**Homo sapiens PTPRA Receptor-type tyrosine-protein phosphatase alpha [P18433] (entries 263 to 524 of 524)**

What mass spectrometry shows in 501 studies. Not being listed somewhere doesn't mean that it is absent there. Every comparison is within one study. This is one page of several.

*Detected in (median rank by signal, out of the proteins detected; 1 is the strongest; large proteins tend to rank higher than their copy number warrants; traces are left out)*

- gastric cancer cell lines; #4500 of 7500 (1 study)
- LNCaP cells; #4200 of 6400 (4 studies, 4000 to 4600)
- HFFF-TERT fibroblasts (Homo sapiens with Vaccinia virus); #4000 of 5800 (1 study)
- H1299 cells; #4600 of 7500 (2 studies, 3700 to 5400)
- iPSC-derived midbrain progenitor cells; #4300 of 6700 (1 study)
- OV231 cells; #4500 of 7200 (1 study)
- SIG-M5 cells; #4000 of 5800 (1 study)
- SNU-C5 cells; #4700 of 8000 (1 study)
- pancreatic neuroendocrine neoplasm; #4400 of 7000 (1 study)
- valve interstitial cells; #4600 of 7600 (1 study)
- SNU-C5 cells (Homo sapiens with Escherichia coli); #5100 of 9100 (1 study)
- HaCaT cells (Homo sapiens with Human alphaherpesvirus 1); #4300 of 6600 (1 study)
- pancreatic islets; #4400 of 6900 (1 study)
- HT-29 cells; #5100 of 9100 (3 studies, 4700 to 5900)
- exocrine pancreas; #4400 of 6700 (1 study)
- colorectal cancer organoids; #4300 of 6400 (1 study)
- DLD-1 cells; #5200 of 9300 (2 studies, 5000 to 5300)
- NCI-H1568 cells; #4500 of 7200 (1 study)
- iPSC-derived cardiomyocytes; #4300 of 6500 (3 studies, 4100 to 4400)
- iPSC-derived cardiac cells; #4400 of 6800 (1 study)
- RCC4 cells; #4300 of 6300 (1 study)
- SW1463 cells; #5000 of 8600 (1 study)
- A549 cells (Homo sapiens with Influenza A virus); #5100 of 8800 (2 studies, 4700 to 5400)
- AsPC-1 cells; #4400 of 6700 (1 study)
- organotypic epidermis; #4400 of 6700 (1 study)
- prostate cancer cells; #5000 of 8400 (2 studies, 4800 to 5100)
- head and neck squamous cell carcinoma tumor; #5200 of 9200 (1 study)
- LX-2 cells; #4600 of 7300 (2 studies, 4200 to 5100)
- ovarian tumor; #4700 of 7300 (3 studies, 4200 to 5000)
- VCaP cells; #4600 of 7100 (1 study)
- foreskin fibroblasts; #5200 of 9000 (1 study)
- SH-SY5Y cells; #5400 of 9400 (3 studies, 3700 to 6100)
- patient-derived tumoroids; #4500 of 6600 (1 study)
- Huh7 cells; #4900 of 7600 (7 studies, 3600 to 5400)
- Huh7 cells (Homo sapiens with SARS coronavirus); #4500 of 6500 (1 study)
- trophectoderm-like cells; #5200 of 8600 (1 study)
- MD55A3 cells; #4900 of 7700 (1 study)
- fibroblasts (Homo sapiens with Human betaherpesvirus 5); #4700 of 6900 (1 study)
- SU.86.86 cells; #5100 of 7900 (1 study)
- Ramos cells; #4700 of 6800 (1 study)
- U2OS cells; #5500 of 9300 (2 studies, 5300 to 5800)
- LS180 cells; #6000 of 11000 (1 study)
- RC-K8 cells; #5100 of 7800 (1 study)
- WM239A cells; #4900 of 7100 (1 study)
- renal proximal tubular epithelial cells (Homo sapiens with BK polyomavirus); #5100 of 7500 (1 study)
- mobilized peripheral blood CD34+ cells; #5300 of 8300 (1 study)
- RKO cells; #5000 of 7300 (3 studies, 3200 to 5100)
- PANC-1 cells; #5200 of 7800 (3 studies, 4400 to 5800)
- NCI-H660 cells; #5700 of 9500 (1 study)
- IMR-90 cells; #5100 of 7500 (1 study)
- A431 cells; #5300 of 8000 (2 studies, 5200 to 5400)
- OVCAR-3 cells; #5600 of 8700 (2 studies, 5100 to 6000)
- Huh7 cells (Homo sapiens with Severe acute respiratory syndrome coronavirus 2); #5200 of 7600 (1 study)
- T-REx-293 cells; #5800 of 8900 (1 study)
- SK-MEL-147 cells; #5500 of 8000 (1 study)
- embryoid bodies; #6600 of 9500 (1 study)

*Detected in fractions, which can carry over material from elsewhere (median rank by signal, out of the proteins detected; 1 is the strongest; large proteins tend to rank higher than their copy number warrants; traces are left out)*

- HF-TERT fibroblasts, cell surface (Homo sapiens with human cytomegalovirus); #20 of 1700 (1 study)
- REH cells, cell surface; #36 of 2300 (1 study)
- HaCaT cells, cell surface; #25 of 1100 (1 study)
- SEM cells, cell surface; #38 of 2400 (1 study)
- plasma cells, cell surface; #52 of 3500 (1 study)
- MIA PaCa-2 cells, cell surface; #33 of 1300 (1 study)
- BV-173 cells, cell surface; #50 of 2500 (1 study)
- TOM-1 cells, cell surface; #53 of 2300 (1 study)
- BEL-1 cells, cell surface; #56 of 2300 (1 study)
- B-ALL cell lines, cell surface; #33 of 750 (1 study)
- SUP-B15 cells, cell surface; #62 of 2300 (1 study)
- THP-1 cells, cell surface; #36 of 540 (1 study)
- HFFF-TERT fibroblasts, cell surface; #67 of 1900 (2 studies, 57 to 77)
- PANC-1 cells, cell surface; #61 of 1400 (1 study)
- myeloma cell lines, cell surface; #49 of 850 (1 study)
- KOPN-8 cells, cell surface; #81 of 2100 (1 study)
- RS4;11 cells, cell surface; #100 of 2600 (1 study)
- EBV B lymphoblastoid cells, cell surface; #120 of 2700 (1 study)
- pancreatic stellate cells, cell surface; #110 of 1800 (1 study)
- L363 cells, cell surface; #150 of 3000 (1 study)
- ARH-77 cells, cell surface; #140 of 2500 (1 study)
- T128 cells, cell surface; #200 of 2800 (1 study)
- B cells, cell surface; #83 of 380 (1 study)
- RPMI 8226 cells, cell surface; #240 of 2900 (2 studies, 240 to 250)
- CD14+ monocytes, cell surface; #100 of 500 (1 study)
- monocytes, cell surface; #110 of 500 (1 study)
- AMO-1 cells, cell surface; #260 of 2600 (3 studies, 180 to 320)
- B cells, cell surface (Homo sapiens with Human gammaherpesvirus 4); #110 of 410 (1 study)
- MM.1S cells, cell surface; #350 of 2900 (1 study)
- N/TERT keratinocytes, cell surface; #390 of 2800 (1 study)
- OVCAR-8 cells, cell surface; #270 of 1300 (1 study)
- MOLM-14 cells, extracellular vesicles; #440 of 2800 (1 study)
- myeloma plasma cells, cell surface; #370 of 2000 (1 study)
- Jurkat cells, extracellular vesicles; #550 of 4100 (2 studies, 280 to 830)
- cardiac progenitor cells, extracellular vesicles; #340 of 1300 (1 study)
- LAPC-4 cells, extracellular vesicles; #700 of 5600 (1 study)
- MDA-MB-231 cells, extracellular vesicles; #390 of 1600 (2 studies, 290 to 490)
- PANC-1 cells, extracellular vesicles; #530 of 2500 (1 study)
- A549 cells, early endosomes (Homo sapiens with Influenza A virus); #910 of 7400 (1 study)
- SH-SY5Y cells, cell surface; #520 of 2300 (1 study)
- COLO 205 cells, extracellular vesicles; #550 of 2100 (1 study)
- HIPEC cells, extracellular vesicles; #580 of 2200 (1 study)
- A549 cells, late endosomes (Homo sapiens with Influenza A virus); #1100 of 7200 (1 study)
- SW480 cells, extracellular vesicles; #580 of 2000 (1 study)
- HIPEC cells, extracellular vesicles (Homo sapiens with Human betaherpesvirus 5); #650 of 2300 (1 study)
- vascular smooth muscle cells, extracellular vesicles; #860 of 3900 (1 study)
- HEK293T cells, lysosomes; #700 of 2600 (1 study)
- Caco-2 cells, membranes; #730 of 2600 (1 study)
- angular gyrus, Sarkosyl-soluble fraction; #900 of 4000 (1 study)
- HCT116 cells, membranes; #880 of 3800 (1 study)
- angular gyrus, sarkosyl-insoluble fraction; #1200 of 7500 (1 study)
- iPSC-derived astrocytes, extracellular vesicles; #900 of 3600 (1 study)
- ascites, extracellular vesicles; #880 of 2900 (1 study)
- HEK293T cells, extracellular vesicles; #1100 of 4200 (1 study)
- spinal cord, synaptoneurosomes; #1300 of 5500 (1 study)

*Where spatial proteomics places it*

- plasma membrane; MRC-5 cells, HFFF2 cells, fibroblasts, U2OS cells, HCC827 cells, U251 cells, liver, HEK293 cells, SGBS adipocytes, SGBS preadipocytes, THP-1 cells, iNeurons, A549 cells

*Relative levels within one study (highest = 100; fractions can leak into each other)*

- thyroid cancer cells 100, upper aerodigestive tract cancer cell lines 70, stomach cancer cell lines 70, biliary tract cancer cell lines 68, down to autonomic ganglia cancer cell lines 31
- hCMEC/D3 cells plasma membrane 100, HBMEC/ciB cells plasma membrane 79, hCMEC/D3 cells crude membranes 48, HBMEC/ciB cells crude membranes 39
- HCC1187 cells 100, HCC1569 cells 86, HCC70 cells 69, BT-549 cells 65, down to LCC2 cells 40
- REH cells cell surface 100, SEM cells cell surface 90, TOM-1 cells cell surface 70, BV-173 cells cell surface 50, down to RS4;11 cells cell surface 21
- ME-1 cells 100, MOLM-13 cells 65, PL-21 cells 65, KG-1a cells 64, down to ML-2 cells 14
- TALL-104 cells 100, ALL-SIL cells 69, P12-ICHIKAWA cells 66, MHH-CALL-4 cells 66, down to Jurkat cells 39
- COR-L24 cells 100, KYSE-270 cells 22, TT cells 17, SU.86.86 cells 11
- Caco-2 cells membranes 100, PNT2 cells membranes 29, SK-BR-3 cells membranes 17
- fractions of trophectoderm stem cells: extracellular vesicles 100
- SNU-387 cells 100, HepG2 cells 84, HuH-6 cells 69, SNU-182 cells 46, down to PLC/PRF/5 cells 12
- GAMG cells 100, Jurkat cells 33, LNCaP cells 32, HepG2 cells 22, down to HEK293 cells 3
- SNU-387 cells 100, HepG2 cells 84, Huh-6 cells 69, SNU-182 cells 46, down to PLC/PRF/5 cells 12
- GIN31 cells membranes 100, GIN8 cells membranes 86, astrocytes membranes 49, GIN28 cells membranes 36
- fractions of DiFi cells: extracellular vesicles 100, heavy extracellular vesicles 9
- fractions of MDA-MB-231 cells: small extracellular vesicles 100, motile vesicles 50, large extracellular vesicles 46, blebbisomes 42

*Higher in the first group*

- human bone marrow-derived mesenchymal stromal cells expanded in culture | adipogenic differentiation (14 days) vs undifferentiated | 1.9× (n=5)
- primary human coronary artery endothelial cells cultured for 7 days | 1% O2 vs 20% O2 for 7 days | 1.5× (n=5)
- 10-week cortical organoids differentiated from human induced pluripotent stem cells vs human induced pluripotent stem cells (UCLiOO017-A-1 line) | cortical organoids (IDMA medium) vs undifferentiated iPSCs | 2.9× (n=3)
- cultured human cells | STM METTL3 inhibitor vs DMSO | 1.4× (n=4)
- human neural stem cells differentiated in culture for 14 days vs human neural stem cells in culture | 14 days of differentiation (PBS) vs undifferentiated | 1.8× (n=3)
- human neocortex-derived neuroepithelial stem cell cultures | 30 days of differentiation vs undifferentiated stem cells | 10× (n=3)
- human neocortex-derived neuroepithelial stem cell cultures | 60 days of differentiation vs undifferentiated stem cells | 16× (n=3)
- human neocortex-derived neuroepithelial stem cell cultures | 90 days of differentiation vs undifferentiated stem cells | 14× (n=3)
- human neocortex-derived neuroepithelial stem cell cultures | 120 days of differentiation vs undifferentiated stem cells | 12× (n=2)
- embryoid bodies differentiated from human H9 embryonic stem cells vs human H9 embryonic stem cells | embryoid body differentiation vs undifferentiated stem cells | 1.3× (n=3)
- embryoid bodies differentiated from human HS980 embryonic stem cells vs human HS980 embryonic stem cells | embryoid body differentiation vs undifferentiated stem cells | 1.6× (n=3)
- human HEK293T cells | cPDS vs untreated | 1.7× (n=5)
- human HEK293T cells | cysteine-free medium vs complete medium (24 h) | 1.8× (n=4)
- lysosomes purified from human HEK293T cells | LYSET knockout vs wild type | 3.4× (n=3)
- human HFFF-TERT fibroblasts | MG132 (from 2 h after infection) vs no MG132, in vaccinia virus infection at 12 h | 1.4× (n=3)
- human HT-1080 fibrosarcoma cells | RSL3 vs vehicle (DMSO) | 1.4× (n=3)
- human hiPSC-derived Ngn2-induced neurons vs human hiPSCs | Ngn2-induced neurons (18 days) vs hiPSCs | 3.7× (n=2)
- H9 human embryonic stem cells differentiating into induced neurons by NGN2 induction | day 1 vs day 0 of neuronal differentiation | 1.4× (n=2)
- H9 human embryonic stem cells differentiating into induced neurons by NGN2 induction | day 2 vs day 0 of neuronal differentiation | 2.1× (n=2)
- H9 human embryonic stem cells differentiating into induced neurons by NGN2 induction | day 4 vs day 0 of neuronal differentiation | 2.7× (n=2)
- H9 human embryonic stem cells differentiating into induced neurons by NGN2 induction | day 6 vs day 0 of neuronal differentiation | 2.7× (n=2); this study has 3 more such comparisons
- human KOLF2.1J iPSCs differentiated into neurons in culture | day 3 of neuronal differentiation vs undifferentiated iPSCs | 1.8× (n=5)
- human KOLF2.1J iPSCs differentiated into neurons in culture | day 7 of neuronal differentiation vs undifferentiated iPSCs | 1.9× (n=5)
- human KOLF2.1J iPSCs differentiated into neurons in culture | day 10 of neuronal differentiation vs undifferentiated iPSCs | 1.5× (n=5)
- human KOLF2.1J iPSCs differentiated into neurons in culture | day 14 of neuronal differentiation vs undifferentiated iPSCs | 1.7× (n=5); this study has 2 more such comparisons
- human Ff-I01 iPSCs differentiated into hepatocyte-like cells in 2D culture | day 9 of differentiation vs day 0 iPSCs | 1.5× (n=3)
- human Ff-I01 iPSCs differentiated into hepatocyte-like cells in 2D culture | day 11 of differentiation vs day 0 iPSCs | 1.8× (n=3)
- human Ff-I01 iPSCs differentiated into hepatocyte-like cells in 2D culture | day 13 of differentiation vs day 0 iPSCs | 2.2× (n=3)
- human Ff-I01 iPSCs differentiated into hepatocyte-like cells in 2D culture | day 17 of differentiation vs day 0 iPSCs | 1.5× (n=2)
- human K029A melanoma cells | pitavastatin (24 h) vs DMSO, in BRAF-inhibitor resistant cells | 1.4× (n=3)
- chronically BRAF-inhibitor adapted human K029A melanoma cells | pitavastatin (24 h) vs DMSO, in LacZ-expressing cells | 1.5× (n=3)
- lysosomes isolated by Lyso-IP from human K562 CRISPRi cells (total lysosomal extract) | MYLIP knockdown vs non-targeting control | 1.3× (n=3)
- liver tissue from patients with hepatocellular carcinoma | hepatocellular carcinoma tumor vs adjacent non-tumor tissue | 1.7× (n=124)
- human LUHMES cells differentiated towards neurons in culture | day 15 of differentiation vs day 0, wild type | 3.4× (n=3)
- human MCF7 breast cancer cells | long-term estrogen deprivation vs parental regular medium | 1.7× (n=3)
- human MDA-MB-231 breast cancer cells | palbociclib (7 days) vs DMSO, in serum-containing medium | 2× (n=2)
- human MDA-MB-231 breast cancer cells | palbociclib (7 days) vs DMSO, serum-free medium for the last 24 h | 1.6× (n=3)
- human OCI-Ly8 diffuse large B cell lymphoma cells | DOT1L inhibitor plus EZH2 inhibitor vs DMSO | 2.1× (n=4)
- human ReNcell neural stem cells differentiated into neurons | day 3 vs day 0 of neuronal induction, 2D culture | 2.1× (n=2)
- human ReNcell neural stem cells differentiated into neurons | day 8 vs day 0 of neuronal induction, 2D culture | 3.2× (n=2)
- human ReNcell neural stem cells differentiated into neurons | day 18 vs day 0 of neuronal induction, 2D culture | 2.6× (n=2)
- human ReNcell neural stem cells differentiated into neurons | day 3 vs day 0 of neuronal induction, 3D culture | 1.9× (n=2); this study has 2 more such comparisons
- human SH-SY5Y neuroblastoma cells | heterozygous USP7 knockout vs wild type, differentiated | 1.5× (n=3)
- human SH-SY5Y neuroblastoma cells | differentiated vs undifferentiated, wild type | 4× (n=3)
- human SH-SY5Y neuroblastoma cells | retinoic acid in 3% FBS for 6 days vs undifferentiated | 1.9× (n=3)
- human SH-SY5Y neuroblastoma cells | differentiation for 10 days vs undifferentiated, wild type | 2.5× (n=3)
- human SW620 colorectal adenocarcinoma cells vs human SW480 colorectal adenocarcinoma cells | SW620 vs SW480 cells | 1.4× (n=3)
- human naive pluripotent stem cells differentiated in 2D culture toward trophectoderm | 2% DMSO vs N2B27 medium without DMSO | 1.9×

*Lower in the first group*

- human A375 melanoma cells | gemcitabine (20 nM, 24 h) vs untreated | 1.6× (n=3)
- human A375 melanoma cells | CR-1-31-B (10 nM, 36 h) vs DMSO | 2.7× (n=4)
- BRAF-inhibitor-resistant human A375R melanoma cells selected with PLX4032 vs human A375 melanoma cells | BRAF-inhibitor-resistant A375R vs parental A375, both DMSO-treated | 3.1× (n=4)
- adrenal gland tissue from children | adrenocortical tumour vs normal adrenal tissue | 1.7× (n=32)
- surgically resected breast tissue from patients with triple-negative breast cancer | triple-negative breast tumor vs matched adjacent non-tumor tissue | 1.5× (n=9)
- human DU145 prostate cancer cells | GC7 vs untreated | quantified only in DU145 control (n=3)
- microdissected parenchymal regions of pancreas from pancreatic ductal adenocarcinoma patients | neoplastic parenchyma vs histologically healthy acinar parenchyma | 11× (n=9)
- frontal cortex tissue homogenates from human donors | cerebral amyloid angiopathy vs non-demented controls (Braak 0-3) | 1.8× (n=5)
- human HCT116 colorectal cancer cells | CSC-enriched spheroids in serum-free 3D culture vs adherent parental cells in serum-containing medium | quantified only in parental adherent (n=3)
- human HEK293 cells | COX6B1 knockout vs wild type | 1.8× (n=3)
- human HEK293 wild-type cells | hypoxia (1% O2, 1 week) vs normoxia (21% O2) | 1.6× (n=3)
- human HEK cells with inducible His-tagged SPG7 | doxycycline-induced SPG7 E409Q vs uninduced (DMSO) | 1.6× (n=5)
- human HEK293T cells | chronic heat stress 39 °C for 4 days vs 37 °C, Hsp90α knockout | 1.5× (n=3)
- human HFFF-TERT fibroblasts, cell-surface glycoprotein enrichment | vaccinia virus infection (18 h) vs mock | 1.7× (n=2)
- human HT-1080 cells | NCGC-6782 (1 µM, 24 h) vs DMSO | 1.6× (n=4)
- proliferative early-passage human IMR90 lung fibroblasts | Inflachromene (5 days) vs untreated | 1.6× (n=3)
- human induced pluripotent stem cells 201B7 vs human dermal fibroblasts HDF1388 in culture | iPSC 201B7 vs parental dermal fibroblasts | 3× (n=3)
- small extracellular vesicles from the supernatant of human iPSC-derived astrocytes | JC polyomavirus infection (day 21) vs mock infection | 1.6× (n=4)
- small extracellular vesicles from the supernatant of human iPSC-derived astrocytes | JC polyomavirus infection (day 28) vs mock infection | 1.6× (n=4)
- human iPSC-derived cardiomyocytes | day 60 vs day 5 of maturation, wild type | 4.2× (n=3)
- human iPSC-derived cardiomyocytes | day 60 vs day 5 of maturation, cTnC D65A mutant | 3.1× (n=3)
- human Ff-I01 iPSCs differentiated into hepatocyte-like cells in 2D culture | day 4 of differentiation vs day 0 iPSCs | 2× (n=2)
- human K029A melanoma cells | pitavastatin plus GGPP vs pitavastatin alone, in BRAF-inhibitor resistant cells | 1.5× (n=3)
- immortalized human KM155C25 skeletal muscle satellite cells | differentiation day 4 (96 h) vs proliferating myoblasts (day -1) | 1.3× (n=3)
- lung tissue of non-small cell lung cancer patients | lung tumor vs normal tumor-adjacent tissue | 1.6× (n=25)
- human MDA-MB-231 triple-negative breast cancer cells | TR-57 (150 nM, 48 h) vs DMSO vehicle | 1.6× (n=11)
- human induced pluripotent stem cell-derived retinal pigment epithelium monolayers | 48 h after enzymatic dissociation vs undissociated monolayer | 1.4× (n=3)
- human RPE1 cells arrested in G1 with palbociclib | palbociclib alone (enlarged) vs palbociclib plus Torin1 for 6 days | 1.5× (n=3)
- human RPE1 cells arrested in G1 with palbociclib | enlarged cells vs contact-inhibited cells, both in palbociclib for 6 days | 2.2× (n=3)
- human UM-Chor1 chordoma cells expressing Cas9 | TBXT-inhibiting DARPin D4 vs control DARPin E3_5, both with non-targeting sgRNA | 1.6× (n=3)

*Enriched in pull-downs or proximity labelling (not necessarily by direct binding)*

- anti-HA pull-downs from human A549 cells expressing HA-tagged viral proteins | HA-SARS-CoV-2 ORF3 pull-down vs control pull-down | quantified only in SARS2 ORF3 (n=4)
- streptavidin pull-downs of surface proximity-biotinylated proteins from human BLM melanoma cells | anti-PD-L1 proximity biotinylation pull-down vs IgG1 isotype control | 4.2× (n=3)
- StcE E447D mucin pull-downs from human Capan-2 pancreatic cancer cell lysate vs human Capan-2 pancreatic cancer cell lysate | StcE E447D pull-down vs unenriched lysate | 4100× (n=3)
- human 293T cells | organic solvent extraction followed by Ti4+-IMAC capture vs total cell lysate | quantified only in Ti4+-IMAC capture (n=3)
- cell surface of human 293T cells | biotinylated glycoproteins vs non-biotinylated background, parental cells | 1600× (n=4)
- cell surface of human 293T cells | biotinylated glycoproteins vs non-biotinylated background, TECPR2 mutant cells | 380× (n=4)
- immunoprecipitates from iPSC-derived human neural stem cells (day 15) | PRPF6 pull-down vs no-antibody control | quantified only in PRPF6 IP (n=4)
- StcE E447D mucin pull-downs from human K562 leukemia cell lysate vs human K562 leukemia cell lysate | StcE E447D pull-down vs unenriched lysate | 3000× (n=3)
- anti-FLAG pull-downs from human MDA-MB-231 cells | Flag-UBL3 pull-down vs Flag empty vector | quantified only in Flag-UBL3 (n=3)
- anti-FLAG pull-downs from human MDA-MB-231 cells | Flag-UBL3 pull-down vs Flag-UBL3 C113/114A mutant pull-down | quantified only in Flag-UBL3 (n=3)
- XO44 probe pull-downs from human MV4-11 cells | 1 µM XO44 probe vs no probe (DMSO only) | quantified only in Probe only (n=2)
- StcE E447D mucin pull-downs from human OVCAR-3 ovarian cancer cell lysate vs human OVCAR-3 ovarian cancer cell lysate | StcE E447D pull-down vs unenriched lysate | 670× (n=3)
- streptavidin pull-downs from patient-derived glioblastoma culture U3047MG | endocytosed biotinylated capture vs control capture, hypoxia | 5.9× (n=3)
- streptavidin pull-downs from patient-derived glioblastoma culture U3017MG | surface-biotinylated capture vs control capture, hypoxia | 6.9× (n=3)
- StcE E447D mucin pull-downs from human SK-BR-3 breast cancer cell lysate vs human SK-BR-3 breast cancer cell lysate | StcE E447D pull-down vs unenriched lysate | 42000× (n=3)

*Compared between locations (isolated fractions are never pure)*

- extracellular vesicles isolated by density gradient from postmortem brain tissue of individuals with Alzheimer's disease | density fraction 4 (endo-lysosomal-enriched EVs) vs fraction 1 (plasma membrane-enriched EVs) | 2.7× higher (n=8)
- Homo sapiens cardiac progenitor cells extracellular vesicles | P1 subpopulation vs unfractionated bulk sEVs | 4.9× higher (n=4)
- small extracellular vesicles from human cardiac progenitor cell cultures, SEC-separated | P1 vs P2 subpopulation | 7.6× higher (n=4)
- Homo sapiens CD4+ T cells | membrane/organelle fraction vs cytosol, resting cells | 2.4× higher (n=3)
- conditioned medium of human DiFi colorectal cancer cells | exomeres vs extracellular vesicle pellet, 2D culture | quantified only in EV pellet 2D (n=3)
- conditioned medium of human DiFi colorectal cancer cells | supermeres vs extracellular vesicle pellet, 2D culture | quantified only in EV pellet 2D (n=3)
- conditioned medium of human DiFi colorectal cancer cells grown in a 3D hollow-fiber bioreactor | non-vesicular fraction vs small EVs | quantified only in Small EVs (n=4)
- Homo sapiens HBMEC/ciB cells | plasma membrane vs crude membrane in HBMEC/ciB cells | 1.8× higher (n=3)
- Homo sapiens hCMEC/D3 cells | plasma membrane vs crude membrane in hCMEC/D3 cells | 2× higher (n=3)
- Homo sapiens | HepG2 cells vs PH5CH hepatocytes | 1.8× higher (n=3)
- Homo sapiens | HUVECs vs iPSCs | 1.7× higher (n=3)
- extracellular vesicles from conditioned medium of human Jurkat cells | 30,000 g pellet vs 10,000 g pellet | 1.8× higher (n=3)
- extracellular vesicles from conditioned medium of human Jurkat cells | 100,000 g pellet vs 10,000 g pellet | 3.1× higher (n=3)
- sorted cells of the IDH1-mutant astrocytoma-derived line LGG275 after growth factor withdrawal | CD44-negative GLAST-negative oligodendrocyte-like cells vs CD44-positive GLAST-positive astrocyte-like cells | 1.7× lower (n=3)
- extracellular vesicles from human MDA-MB-231 breast cancer cells | MoVes vs small EVs | 1.9× lower (n=3)
- human neural stem cells | nucleus vs cytosol | 1.5× higher (n=4)
- human SW480 colorectal cancer cells | small extracellular vesicles vs cell lysate | quantified only in SW480 sEV (n=3)
- human SW480 colorectal cancer cells | large extracellular vesicles vs cell lysate | quantified only in SW480 lEV (n=3)
- human SW620 colorectal cancer cells | small extracellular vesicles vs cell lysate | quantified only in SW620 sEV (n=3)
- human SW620 colorectal cancer cells | large extracellular vesicles vs cell lysate | quantified only in SW620 lEV (n=3)
- human SW620 colorectal cancer cells | small membrane-bound remnants vs cell lysate | quantified only in SW620 sMB-R (n=3)
- Homo sapiens | fibroblast-like synoviocytes vs mesenchymal stromal cells | 5.2× higher (n=5)
- Homo sapiens trophectoderm stem cells | extracellular vesicles vs whole cell lysate | quantified only in EVs (n=6)

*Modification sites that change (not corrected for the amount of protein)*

- S185 phosphorylation (P18433): human RPE-1 retinal pigment epithelial cells | DYRK1A(WT)-SFB overexpression vs parental | 1.4× higher (n=4)
- S185 phosphorylation (P18433): human RPE-1 retinal pigment epithelial cells | kinase-dead DYRK1A(K188R)-SFB vs wild-type DYRK1A-SFB overexpression | 2.1× lower (n=4)
- S189 phosphorylation (P18433): human BL-2 Burkitt lymphoma cells | 30 min anti-IgM stimulation vs unstimulated, both with DMSO solvent | 1.8× higher (n=2)
- S189 phosphorylation (P18433): human MIA PaCa-2 pancreatic cancer cells | MRTX1257 (24 h) vs DMSO | 1.6× higher (n=4)
- S189 phosphorylation (P18433): human retinal pigment epithelial cells | USP7 inhibitor (4 h) vs untreated | 1.4× lower (n=2)
- S189 phosphorylation (P18433): human retinal pigment epithelial cells | okadaic acid vs untreated | 1.4× lower (n=3)
- S189 phosphorylation (P18433): human RPE-1 retinal pigment epithelial cells | kinase-dead DYRK1A(K188R)-SFB vs wild-type DYRK1A-SFB overexpression | 1.3× lower (n=4)
- S189 phosphorylation (P18433): human pluripotent stem cells differentiating into cerebral organoids | 4 days vs 0 min of differentiation | 2.3× higher (n=4)
- S189 phosphorylation (P18433): human pluripotent stem cells differentiating into cerebral organoids | 8 days vs 0 min of differentiation | 2× higher (n=4)
- S204 phosphorylation (P18433): human cardiac myocytes (HCM) in culture | 10% serum (10 min) vs untreated | 3.4× lower (n=4)
- S204 phosphorylation (P18433): human HaCaT cells | 10% serum (10 min) vs untreated | 5.8× lower (n=4)
- S204 phosphorylation (P18433): human ML-1 cells | 10% serum (10 min) vs untreated | 3.2× lower (n=4)
- Y798 phosphotyrosine (P18433): washed blood platelets from healthy adult volunteers | CRP-XL (10 µg/ml, 5 min) vs resting | 1.9× lower (n=5)
- Y798 phosphorylation (P18433): human cardiac myocytes (HCM) in culture | 10% serum (10 min) vs untreated | 1.8× higher (n=4)
- Y798 tyrosine phosphorylation (P18433): human DOHH2 B-cell lymphoma cells | CSK inhibitor (120 min) vs DMSO | 2.5× lower (n=3)
- Y798 phosphorylation (P18433): human MCF-7 breast cancer cells | FGF4 (1 h) vs untreated | 3× higher (n=3)
- Y798 phosphorylation (P18433): human MIA PaCa-2 pancreatic cancer cells | MRTX1257 (24 h) vs DMSO | 1.4× higher (n=4)
- Y798 phosphorylation (P18433): human SW837 colorectal cancer cells | MRTX1257 (24 h) vs DMSO | 1.4× lower (n=4)
- Y798 phosphorylation (P18433): human SW837 colorectal cancer cells | MRTX1257 (72 h) vs DMSO | 2.3× lower (n=4)